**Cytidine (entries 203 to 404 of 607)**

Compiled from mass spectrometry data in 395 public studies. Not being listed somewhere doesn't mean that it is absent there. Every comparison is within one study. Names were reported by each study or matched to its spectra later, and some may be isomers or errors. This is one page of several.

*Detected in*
* induced pluripotent stem cells (Mus musculus)  1 study
* embryonic stem cells (Mus musculus)  1 study
* feces (Mus musculus with Bacteroides acidifaciens)  1 study
* feces (Mus musculus with Clostridia)  1 study
* glioblastoma neurospheres (Mus musculus)  1 study
* cecal contents (Mus musculus with Clostridioides difficile)  1 study
* tumor interstitial fluid (Mus musculus)  1 study
* kidney cortex (Mus musculus)  1 study
* soft tissue sarcoma (Mus musculus)  1 study
* intestinal organoids (Mus musculus)  1 study
* cecal contents (Mus musculus with Bacteroides thetaiotaomicron with Collinsella aerofaciens with Eubacterium rectale with Parabacteroides distasonis with Edwardsiella tarda)  1 study
* cecal contents (Mus musculus with Bacteroides thetaiotaomicron with Collinsella aerofaciens with Eubacterium rectale with Parabacteroides distasonis with Edwardsiella tarda with Clostridium sporogenes)  1 study
* cecal contents (Mus musculus with Bacteroides thetaiotaomicron)  1 study
* cecal contents (Mus musculus with Clostridium sporogenes)  1 study
* feces (Mus musculus with Bacteroides thetaiotaomicron with Collinsella aerofaciens with Eubacterium rectale with Parabacteroides distasonis with Edwardsiella tarda)  1 study
* feces (Mus musculus with Bacteroides thetaiotaomicron with Collinsella aerofaciens with Eubacterium rectale with Parabacteroides distasonis with Edwardsiella tarda with Clostridium sporogenes)  1 study
* feces (Mus musculus with Bacteroides thetaiotaomicron)  1 study
* feces (Mus musculus with Clostridium sporogenes)  1 study
* feces (Mus musculus with Citrobacter portucalensis)  1 study
* blood serum (Mus musculus with Anaerostipes sp.)  1 study
* blood serum (Mus musculus with Citrobacter portucalensis)  1 study
* urine (Mus musculus with Anaerostipes sp.)  1 study
* urine (Mus musculus with Citrobacter portucalensis)  1 study
* cecal contents (Mus musculus with Citrobacter portucalensis)  1 study
* blood serum (Mus musculus with Bacteroides thetaiotaomicron with Collinsella aerofaciens with Eubacterium rectale with Parabacteroides distasonis with Edwardsiella tarda)  1 study
* blood serum (Mus musculus with Bacteroides thetaiotaomicron)  1 study
* blood serum (Mus musculus with Clostridium sporogenes)  1 study
* blood plasma (Mus musculus with Plasmodium chabaudi)  1 study
* hypothalamus (Mus musculus)  1 study
* medulla (Mus musculus)  1 study
* midbrain (Mus musculus)  1 study
* olfactory bulb (Mus musculus)  1 study
* pons (Mus musculus)  1 study
* thalamus (Mus musculus)  1 study
* basal ganglia (Mus musculus)  1 study
* heart ventricle (Mus musculus)  1 study
* brown adipose tissue (Mus musculus)  1 study
* macrophages (Mus musculus)  1 study
* macrophages (Mus musculus with Homo sapiens)  1 study
* peritoneal macrophages (Mus musculus)  1 study
* stress erythroid progenitors (Mus musculus)  1 study
* red blood cells (Mus musculus)  1 study
* duodenum (Mus musculus)  1 study
* skeletal muscle (tibialis anterior) (Mus musculus)  1 study
* skeletal muscle (upper arm) (Mus musculus)  1 study
* 4T1 cells (Mus musculus)  1 study
* cecum (Mus musculus with Escherichia coli)  1 study
* hematopoietic stem and progenitor cells (Mus musculus)  1 study
* tumor-infiltrating neutrophils (Mus musculus)  1 study
* AML12 cells (Mus musculus)  1 study
* cecum (Mus musculus with microbial community)  1 study
* intestinal epithelial cells (Mus musculus)  1 study
* Fh1fl/fl cells (Mus musculus)  1 study
* Fh1-/- cells (Mus musculus)  1 study
* kidney epithelial cells (Mus musculus)  1 study
* mesenchymal stem cells (Mus musculus)  1 study
* spleen B cells (Mus musculus)  1 study
* hypothalamus neurons (Mus musculus)  1 study
* lung airways (Mus musculus)  1 study
* tumor-associated myeloid cells (Mus musculus)  1 study
* spleen and lymph node CD8+ T cells (Mus musculus)  1 study
* cecal contents (Mus musculus with Eggerthella lenta)  1 study
* large intestine contents (Mus musculus)  1 study
* large intestine contents (Mus musculus with Eggerthella lenta)  1 study
* small intestine contents (Mus musculus with Eggerthella lenta)  1 study
* choroid plexus (Mus musculus)  1 study
* peripheral blood mononuclear cells (Mus musculus)  1 study
* spleen macrophages (Mus musculus)  1 study
* liver macrophages (Mus musculus)  1 study
* dorsal root ganglion (Mus musculus)  1 study
* KPC FC1245 cells (Mus musculus)  1 study
* Panc02 cells (Mus musculus)  1 study
* cultured kidney cells (Mus musculus)  1 study
* fetal brain (Mus musculus)  1 study
* fetal liver (Mus musculus)  1 study
* placenta (Mus musculus)  1 study
* HY19636 cells (Mus musculus)  1 study
* MEL cells (Mus musculus)  1 study
* small intestine (Mus musculus)  1 study
* embryonic liver (Mus musculus)  1 study
* embryonic cerebrospinal fluid (Mus musculus)  1 study
* colon mucosa (Mus musculus)  1 study
* extraocular muscle (Mus musculus)  1 study
* CAR-T cells (Mus musculus)  1 study
* CD8 CAR-T cells (Mus musculus)  1 study
* bladder (Mus musculus)  1 study
* microglia (Mus musculus)  1 study
* proximal small intestine contents (Mus musculus)  1 study
* mid small intestine contents (Mus musculus)  1 study
* distal small intestine contents (Mus musculus)  1 study
* white adipose tissue (Mus musculus)  1 study
* amygdala (Mus musculus)  1 study
* bronchoalveolar lavage fluid (Mus musculus)  1 study
* bone marrow-derived macrophages (Mus musculus with Escherichia coli)  1 study
* Pfa1 cells (Mus musculus)  1 study
* extensor digitorum longus muscle (Mus musculus)  1 study
* soleus muscle (Mus musculus)  1 study
* lung tumor-derived cell lines (Mus musculus)  1 study
* MPNST cell lines (Mus musculus)  1 study
* 3T3-L1 cells (Mus musculus)  1 study
* natural killer cells (Mus musculus)  1 study
* CD4+ T cells (Mus musculus)  1 study
* astrocytes (Mus musculus)  1 study
* portal vein plasma (Mus musculus)  1 study
* small cell lung cancer cells (Mus musculus)  1 study
* T cells (Mus musculus)  1 study
* skeletal muscle (Oryctolagus cuniculus)  1 study
* flag leaf (Oryza sativa)  1 study
* leaf (Oryza sativa)  1 study
* rumen fluid (Ovis aries)  1 study
* fruit (Phoenix dactylifera)  1 study
* infected red blood cells (Plasmodium falciparum)  1 study
* cultured cells (Porphyromonas gingivalis)  1 study
* cultured cells (Prochlorococcus marinus)  1 study
* cultured cells (Prochlorococcus marinus with Prochlorococcus phage P-SSP7)  1 study
* duodenum (Rattus norvegicus)  1 study
* ileum (Rattus norvegicus)  1 study
* brain (Rattus norvegicus)  1 study
* amniotic fluid (Rattus norvegicus)  1 study
* esophageal epithelium (Rattus norvegicus)  1 study
* cortex (Rattus norvegicus)  1 study
* gastrocnemius muscle (Rattus norvegicus)  1 study
* skeletal muscle (vastus lateralis) (Rattus norvegicus)  1 study
* heart (Rattus norvegicus)  1 study
* kidney (Rattus norvegicus)  1 study
* adrenal gland (Rattus norvegicus)  1 study
* colon (Rattus norvegicus)  1 study
* spleen (Rattus norvegicus)  1 study
* ovary (Rattus norvegicus)  1 study
* small intestine (Rattus norvegicus)  1 study
* brown adipose tissue (Rattus norvegicus)  1 study
* white adipose tissue (Rattus norvegicus)  1 study
* vena cava (Rattus norvegicus)  1 study
* cerebrospinal fluid (Rattus norvegicus)  1 study
* blood serum (Rattus norvegicus)  1 study
* adult female worms (Schistosoma mansoni)  1 study
* edible part (Solanum lycopersicum)  1 study
* cultured cells (Streptococcus gordonii)  1 study
* cultured cells (Streptococcus mutans)  1 study
* cultured cells (Streptococcus oralis)  1 study
* cultured cells (Thermococcus kodakarensis)  1 study
* cultured cells (Thermococcus sp. AM4)  1 study
* cultured cells (Toxoplasma gondii)  1 study
* tachyzoites (Toxoplasma gondii)  1 study
* bradyzoite tissue cysts (Toxoplasma gondii)  1 study
* flag leaf (Triticum aestivum)  1 study
* cultured cells (Trypanosoma brucei brucei)  1 study
* cultured cells (Veillonella parvula)  1 study
* tadpole (Xenopus tropicalis)  1 study
* tail (Xenopus tropicalis)  1 study
* whole tadpole (Xenopus tropicalis)  1 study
* kernel (Zea mays)  1 study
* small intestine contents (microbial community with Mus musculus)  1 study
* stromatolite mat (microbial community)  1 study
* dental plaque (microbial community with Homo sapiens)  1 study
* cecal microbiota (microbial community)  1 study
* open ocean surface seawater (microbial community)  1 study
* lake water (microbial community)  1 study
* coastal seawater (microbial community)  1 study
* open ocean seawater (microbial community)  1 study
* surface seawater (microbial community)  1 study
* deep chlorophyll maximum (microbial community)  1 study
* lake water column (microbial community)  1 study

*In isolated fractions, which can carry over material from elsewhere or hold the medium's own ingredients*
* culture medium (Mus musculus)  2 studies
* cultured cells, culture medium (Acutalibacter muris)  1 study
* cultured cells, culture medium (Akkermansia muciniphila)  1 study
* egg, polar extract (Apis mellifera)  1 study
* cultured cells, culture medium (Bacteroides caecimuris)  1 study
* cultured cells, culture medium (Bifidobacterium animalis)  1 study
* cultured cells, culture medium (Blautia coccoides)  1 study
* cultured cells, culture medium (Clostridium innocuum)  1 study
* cultured cells, culture medium (Enterocloster clostridioformis)  1 study
* cultured cells, culture medium (Enterococcus faecalis)  1 study
* cultured cells, ethyl acetate extract of culture broth (Escherichia coli)  1 study
* cultured cells, culture medium (Flavonifractor plautii)  1 study
* breast milk, fat fraction (Homo sapiens)  1 study
* breast milk, skim fraction (Homo sapiens)  1 study
* HT-29 cells, culture medium (Homo sapiens)  1 study
* Caco-2 cells, culture medium (Homo sapiens)  1 study
* cardiac fibroblasts, culture medium (Homo sapiens)  1 study
* BT-474 cells, culture medium (Homo sapiens)  1 study
* culture medium (Homo sapiens)  1 study
* CAR-T cells, culture medium (Homo sapiens)  1 study
* erythrocyte culture medium, culture medium (Homo sapiens with Babesia divergens)  1 study
* neural progenitor cells, culture medium (Homo sapiens)  1 study
* cultured cells, culture medium (Limosilactobacillus reuteri)  1 study
* cultured cells, culture medium (Muribaculum intestinale)  1 study
* heart interstitial fluid, interstitial fluid (Mus musculus)  1 study
* lung interstitial fluid, interstitial fluid (Mus musculus)  1 study
* mesenchymal stem cells, cytosol (Mus musculus)  1 study
* mesenchymal stem cells, mitochondria (Mus musculus)  1 study
* cultured cells, mRNA-enriched RNA (Thermococcus sp. AM4)  1 study
* cultured cells, culture medium (Veillonella parvula)  1 study
* surface seawater, particulate matter (microbial community)  1 study
* reactor water, culture medium (microbial community)  1 study

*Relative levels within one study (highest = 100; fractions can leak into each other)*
* Canis lupus familiaris: duodenum 100, ileum 4, colon 3, rectum 3
* Canis lupus familiaris: duodenum 100, ileum 7, colon 1, rectum 1
* Mus musculus: olfactory bulb 100, cerebral cortex 42, hippocampus 40, basal ganglia 26, down to pons 5
* Mus musculus: heart 100, kidney 31, lung 30, liver 8
* Mus musculus: heart interstitial fluid interstitial fluid 100, lung interstitial fluid interstitial fluid 15, kidney interstitial fluid interstitial fluid 3, liver interstitial fluid interstitial fluid 1

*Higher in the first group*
* mouse 3T3-L1 cells; MDI differentiation day 2 vs undifferentiated: 3x (n=3)
* mouse 3T3-L1 cells; MDI differentiation day 4 vs undifferentiated: 2x (n=3)